**Phosphatidylinositol 4-phosphate 5-kinase 9 (PIP5K9), Arabidopsis thaliana [Q8L850]**

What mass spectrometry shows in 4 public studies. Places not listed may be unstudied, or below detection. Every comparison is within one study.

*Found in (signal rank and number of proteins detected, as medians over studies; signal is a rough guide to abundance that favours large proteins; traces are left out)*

whole plant  no. 4000 of 10000 (1 study)

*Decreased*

carbon starvation vs control with carbon [Arabidopsis thaliana Col-0 plants]: 1.6-fold (n=4)

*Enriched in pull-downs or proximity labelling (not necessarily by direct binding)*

TurboID-YFP-LTI6b pull-down vs no-bait background control, in Col-0 [streptavidin pull-downs from 5-day-old Arabidopsis thaliana whole seedlings]: quantified only in Col-0 LTI6b bait (n=3)
TurboID-YFP-LTI6b pull-down vs untagged Col-0 background [streptavidin pull-downs from biotin-treated Col-0 seedlings expressing TurboID-YFP-LTI6b vs streptavidin pull-downs from biotin-treated Col-0 seedlings without TurboID construct]: quantified only in LTI6b in Col-0 (n=3)
TurboID-YFP-LTI6b pull-down vs untagged rhm1-1 background [streptavidin pull-downs from biotin-treated rhm1-1 mutant seedlings expressing TurboID-YFP-LTI6b vs streptavidin pull-downs from biotin-treated rhm1-1 mutant seedlings without TurboID construct]: quantified only in LTI6b in rhm1-1 (n=3)
TurboID-ROP6 pull-down vs TurboID-YFP alone, both mock-treated [streptavidin pull-downs from 7-day-old Arabidopsis thaliana seedlings expressing TurboID-Venus-ROP6 vs streptavidin pull-downs from 7-day-old Arabidopsis thaliana seedlings expressing TurboID-YFP]: quantified only in ROP6 mock (n=3)